# gsy-1 (Glycogen [starch] synthase) in Caenorhabditis elegans

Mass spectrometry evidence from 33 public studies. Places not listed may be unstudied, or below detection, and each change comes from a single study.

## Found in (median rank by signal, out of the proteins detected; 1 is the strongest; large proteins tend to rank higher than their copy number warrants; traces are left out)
young adult [rank 410 of 4900 (3 studies, 310 to 550)]
dauer larva [rank 380 of 3100 (1 study)]
embryo [rank 320 of 1900 (1 study)]
whole body [rank 560 of 4900 (10 studies, middle half 320 to 780)]
whole animal [rank 610 of 4300 (5 studies, 240 to 800)]
larva [rank 670 of 3300 (1 study)]
whole organism [rank 750 of 4100 (6 studies, 370 to 1200)]
L4 larva [rank 850 of 3800 (2 studies, 740 to 960)]
gravid adult [rank 880 of 3400 (1 study)]
whole worm [rank 620 of 1400 (1 study)]
gonad [rank 1200 of 2500 (1 study)]
adult worm [rank 1100 of 2100 (1 study)]
intestine [rank 1400 of 2100 (1 study)]

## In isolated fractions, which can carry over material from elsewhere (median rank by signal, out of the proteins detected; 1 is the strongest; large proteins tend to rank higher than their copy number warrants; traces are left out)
whole-animal lysate, insoluble fraction [rank 200 of 2700 (1 study)]
whole-animal lysate, soluble fraction [rank 350 of 4000 (1 study)]
whole animal, insoluble fraction [rank 530 of 3900 (1 study)]
L4 larva, mitochondria [rank 1100 of 5900 (1 study)]

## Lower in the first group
L3 larvae (exiting dauer) vs dauer larvae, in whole daf-2(e1370) mutant Caenorhabditis elegans larvae: 2.9x (n=3)
added Sip1 vs no added chaperone, in soluble fraction of lysate from non-synchronized hsp-17 deletion Caenorhabditis elegans heated at 37 °C: 1.8x (n=4)
200 µg/mL silica nanoparticles vs water mock control, in whole 4-day-old adult Caenorhabditis elegans EG1285 unc-47p::GFP GABAergic reporter worms: 1.9x (n=6)

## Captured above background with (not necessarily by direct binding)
anti-Lys48-linked polyubiquitin IP vs anti-FLAG control IP, in immunoprecipitates from wild-type Caenorhabditis elegans at day 5 of adulthood: 3.9x (n=3)
mitoUFD pull-down vs mitoGFP control pull-down, in GFP-Trap pull-downs from mitochondrial fractions of Caenorhabditis elegans day 1 adults: quantified only in mitoUFD bait (n=4)

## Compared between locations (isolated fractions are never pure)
gonad vs intestine, tissue pooled from five worms, in Caenorhabditis elegans: 2x higher (n=4)